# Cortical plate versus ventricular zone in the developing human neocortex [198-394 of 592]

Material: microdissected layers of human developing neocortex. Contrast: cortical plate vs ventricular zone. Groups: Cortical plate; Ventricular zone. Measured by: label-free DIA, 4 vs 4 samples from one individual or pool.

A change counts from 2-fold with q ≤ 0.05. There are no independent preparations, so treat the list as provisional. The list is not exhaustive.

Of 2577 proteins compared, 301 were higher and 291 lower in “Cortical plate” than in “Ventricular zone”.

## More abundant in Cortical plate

| Symbol | Fold change | q |
| --- | --- | --- |
| MAP1LC3A | 4.2× | 1e-06 |
| GDAP1 | 4.2× | 0.0003 |
| PPP3CA | 4.1× | 8e-07 |
| CHCHD6 | 4× | 6e-06 |
| FBLL1 | 4× | 0.001 |
| ARRB1 | 4× | 4e-06 |
| FMNL2 | 3.9× | 2e-06 |
| SLC25A4 | 3.9× | 1e-05 |
| MTCL3 | 3.9× | 1e-07 |
| FMNL3 | 3.9× | 1e-05 |
| MAP6 | 3.8× | 9e-07 |
| TMSB10 | 3.8× | 1e-06 |
| HSDL1 | 3.8× | 1e-05 |
| PPP3CC | 3.7× | 2e-05 |
| YWHAG | 3.7× | 7e-07 |
| CHD3 | 3.7× | 8e-07 |
| HMG20A | 3.7× | 2e-06 |
| PREP | 3.6× | 0.0002 |
| SOX13 | 3.6× | 4e-05 |
| AK1 | 3.6× | 8e-08 |
| WDR47 | 3.6× | 5e-06 |
| GDPD1 | 3.6× | 1e-05 |
| SCAPER | 3.5× | 3e-05 |
| GDI1 | 3.5× | 3e-06 |
| CXADR | 3.5× | 7e-06 |
| MAPRE2 | 3.5× | 5e-07 |
| ATP1B1 | 3.4× | 6e-06 |
| UCHL1 | 3.4× | 7e-06 |
| DIRAS1 | 3.4× | 4e-05 |
| CADPS | 3.4× | 2e-06 |
| UBE2V2 | 3.4× | 0.003 |
| BZW2 | 3.3× | 8e-07 |
| TNIK | 3.3× | 8e-05 |
| ANKRD44 | 3.3× | 4e-05 |
| ACTL6B | 3.3× | 0.0004 |
| CAP2 | 3.3× | 2e-06 |
| CELF2 | 3.3× | 8e-07 |
| ARL8A | 3.2× | 0.0003 |
| AKAP9 | 3.2× | 5e-05 |
| ATL1 | 3.2× | 3e-05 |
| GPC2 | 3.2× | 0.001 |
| CIRBP | 3.2× | 0.001 |
| ARL8B | 3.2× | 0.0008 |
| NFIB | 3.1× | 2e-06 |
| GSK3A | 3.1× | 2e-07 |
| NOVA2 | 3.1× | 7e-06 |
| FXR2 | 3.1× | 2e-05 |
| ERC1 | 3.1× | 1e-06 |
| SYVN1 | 3.1× | 0.03 |
| ATP6V1A | 3.1× | 5e-06 |
| DYNLL1 | 3.1× | 7e-06 |
| DLGAP4 | 3.1× | 7e-05 |
| CAMK2G | 3.1× | 0.0006 |
| CYRIB | 3× | 3e-05 |
| VAMP2 | 3× | 3e-05 |
| ATP6V1B2 | 3× | 0.0007 |
| SLC25A12 | 3× | 8e-06 |
| CLIP2 | 3× | 3e-07 |
| CTNND2 | 3× | 3e-05 |
| NOVA1 | 3× | 2e-06 |
| KBTBD6 | 3× | 6e-06 |
| ATP6V1B1 | 2.9× | 0.02 |
| PLD3 | 2.9× | 4e-05 |
| ABHD16A | 2.9× | 4e-07 |
| STX12 | 2.9× | 0.0001 |
| HDGFL3 | 2.9× | 2e-06 |
| NAXD | 2.9× | 2e-05 |
| CYFIP2 | 2.9× | 2e-06 |
| NME3 | 2.8× | 0.0001 |
| ABCB7 | 2.8× | 0.0005 |
| PACS1 | 2.8× | 1e-05 |
| SFXN3 | 2.8× | 4e-05 |
| CAMLG | 2.8× | 0.02 |
| IRGQ | 2.8× | 1e-05 |
| DCAF7 | 2.8× | 0.0001 |
| KBTBD11 | 2.8× | 2e-06 |
| CAMK1D | 2.8× | 1e-06 |
| PNPLA8 | 2.8× | 3e-05 |
| TUBB8 | 2.8× | 0.04 |
| VPS26B | 2.7× | 3e-05 |
| ABHD6 | 2.7× | 0.003 |
| CSRP2 | 2.7× | 7e-05 |
| FYTTD1 | 2.7× | 1e-06 |
| DCLK2 | 2.7× | 0.0001 |
| DNAJB6 | 2.7× | 2e-06 |
| USP15 | 2.7× | 0.005 |
| ATP6V0D1 | 2.7× | 3e-05 |
| SLC25A11 | 2.7× | 0.0003 |
| ACOT7 | 2.7× | 3e-06 |
| RTCA | 2.7× | 2e-05 |
| CAMK1 | 2.7× | 4e-06 |
| GRIA2 | 2.7× | 5e-05 |
| LIMCH1 | 2.7× | 4e-05 |
| VAT1 | 2.6× | 0.0001 |
| AFDN | 2.6× | 1e-05 |
| KIF5C | 2.6× | 8e-07 |
| DPYSL3 | 2.6× | 8e-06 |
| CLASP2 | 2.6× | 2e-06 |

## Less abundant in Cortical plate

| Symbol | Fold change | q |
| --- | --- | --- |
| SPTLC1 | 4× | 1e-06 |
| CAPG | 4× | 0.001 |
| SMAD2 | 4× | 3e-06 |
| MAT2A | 3.8× | 2e-07 |
| ABCD3 | 3.8× | 3e-06 |
| PDCD4 | 3.8× | 2e-06 |
| LIMA1 | 3.8× | 6e-07 |
| RDX | 3.7× | 7e-06 |
| JPT2 | 3.7× | 8e-07 |
| RPA2 | 3.7× | 0.0003 |
| ATP1A2 | 3.7× | 2e-07 |
| SDCBP | 3.7× | 0.0001 |
| CLIC1 | 3.6× | 2e-07 |
| NAP1L1 | 3.6× | 1e-05 |
| RRBP1 | 3.6× | 0.004 |
| CNN3 | 3.5× | 4e-06 |
| HSDL2 | 3.5× | 3e-06 |
| MDC1 | 3.5× | 8e-08 |
| SH3BGRL | 3.5× | 4e-06 |
| NSD2 | 3.5× | 2e-06 |
| NASP | 3.4× | 1e-07 |
| CDK2 | 3.4× | 4e-05 |
| ARX | 3.4× | 0.0002 |
| ALDH6A1 | 3.3× | 6e-07 |
| FLOT1 | 3.3× | 6e-06 |
| CPNE3 | 3.1× | 1e-06 |
| PAICS | 3.1× | 1e-06 |
| FLNB | 3.1× | 0.0003 |
| COPZ1 | 3.1× | 0.02 |
| NDRG2 | 3.1× | 3e-06 |
| ECI1 | 3.1× | 6e-06 |
| CNTFR | 3.1× | 0.002 |
| ANP32E | 3× | 8e-06 |
| PSME2 | 3× | 0.004 |
| CALU | 3× | 3e-05 |
| ANXA2 | 3× | 0.05 |
| ADGRG1 | 3× | 5e-06 |
| LMNA | 3× | 0.008 |
| ECI2 | 3× | 8e-06 |
| ANP32B | 3× | 7e-05 |
| PSME1 | 3× | 4e-07 |
| MOB1B | 2.9× | 4e-06 |
| IPO8 | 2.9× | 0.003 |
| DBI | 2.9× | 0.0002 |
| SCRIB | 2.9× | 7e-06 |
| FUBP3 | 2.9× | 2e-06 |
| DST | 2.9× | 0.03 |
| FDFT1 | 2.9× | 0.0002 |
| ASPH | 2.9× | 9e-05 |
| PTPRF | 2.9× | 0.004 |
| FAM120A | 2.8× | 6e-05 |
| CYFIP1 | 2.8× | 2e-06 |
| GLUD1 | 2.8× | 5e-07 |
| RAVER1 | 2.8× | 1e-05 |
| SCP2 | 2.8× | 3e-05 |
| RNASEH2A | 2.8× | 3e-06 |
| TPT1 | 2.8× | 9e-05 |
| SORBS1 | 2.8× | 0.0003 |
| RALB | 2.8× | 0.02 |
| DNMT1 | 2.8× | 7e-07 |
| RPS27L | 2.8× | 0.001 |
| MSH2 | 2.8× | 9e-07 |
| CMBL | 2.8× | 0.002 |
| RPA1 | 2.8× | 0.0002 |
| GLUD2 | 2.7× | 5e-07 |
| PEA15 | 2.7× | 0.001 |
| MAGED2 | 2.7× | 1e-05 |
| UBXN4 | 2.7× | 0.003 |
| ZYX | 2.7× | 0.0001 |
| EIF2AK2 | 2.7× | 1e-05 |
| GPC4 | 2.7× | 0.0007 |
| FLYWCH2 | 2.7× | 0.0004 |
| ACADVL | 2.6× | 4e-05 |
| CALD1 | 2.6× | 4e-05 |
| MMAB | 2.6× | 1e-05 |
| LARP7 | 2.6× | 2e-06 |
| UROD | 2.6× | 0.0006 |
| FN1 | 2.6× | 7e-06 |
| LLGL1 | 2.6× | 1e-06 |
| MEPCE | 2.6× | 5e-05 |
| TST | 2.6× | 3e-05 |
| HMGCS1 | 2.5× | 8e-05 |
| ISYNA1 | 2.5× | 0.0001 |
| TPM2 | 2.5× | 0.02 |
| H1-3 | 2.5× | 0.0006 |
| TSR1 | 2.5× | 0.0004 |
| UBR7 | 2.5× | 5e-05 |
| AKR7L | 2.5× | 0.006 |
| GNAI2 | 2.5× | 3e-06 |
| YES1 | 2.5× | 3e-05 |
| TUBA1B | 2.5× | 0.05 |
| DAG1 | 2.4× | 0.0006 |
| HSPA4L | 2.4× | 0.003 |
| NXN | 2.4× | 5e-06 |
| CUL4A | 2.4× | 0.001 |
| WASHC4 | 2.4× | 0.006 |
| NUDT16 | 2.4× | 2e-05 |
| RTF2 | 2.4× | 0.002 |
| SHMT2 | 2.4× | 1e-05 |